# Glutathione S-transferase omega (GSTO1), Macaca mulatta

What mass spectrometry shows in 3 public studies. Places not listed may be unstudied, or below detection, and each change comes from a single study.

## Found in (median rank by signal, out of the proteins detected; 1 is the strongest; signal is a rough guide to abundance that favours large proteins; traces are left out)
liver; #120 of 4900 (1 study)
duodenum; #170 of 5900 (1 study)
cecum; #340 of 6500 (1 study)
pituitary gland; #400 of 7200 (1 study)
adrenal gland; #410 of 7100 (1 study)
stomach; #410 of 6600 (1 study)
kidney; #460 of 5900 (1 study)
thyroid gland; #440 of 5000 (1 study)
ileocecum; #460 of 5300 (1 study)
femoral vein; #380 of 3300 (1 study)
aortic arch; #480 of 4800 (1 study)
pancreas; #530 of 5300 (1 study)
spleen; #590 of 6400 (1 study)
facial skin; #440 of 3400 (1 study)
carotid artery; #520 of 4500 (1 study)
lung; #620 of 6200 (1 study)
hypothalamus; #620 of 6100 (1 study)
frontal pole; #630 of 6000 (1 study)
uterus; #570 of 4800 (1 study)
femoral artery; #500 of 3500 (1 study)
supramarginal gyrus; #710 of 6200 (1 study)
superior temporal gyrus; #780 of 6000 (1 study)
heart; #610 of 3300 (1 study)
skeletal muscle; #500 of 2000 (1 study)
skin of back; #810 of 5300 (1 study)
hippocampus; #860 of 5800 (1 study)
fallopian tube; #980 of 6400 (1 study)
ovary; #830 of 4400 (1 study)
seminal plasma; #600 of 1600 (1 study)
thymus; #1400 of 6800 (1 study)
entorhinal cortex; #790 of 1300 (1 study)
dorsolateral prefrontal cortex; #750 of 1100 (1 study)
primary visual cortex; #810 of 1200 (1 study)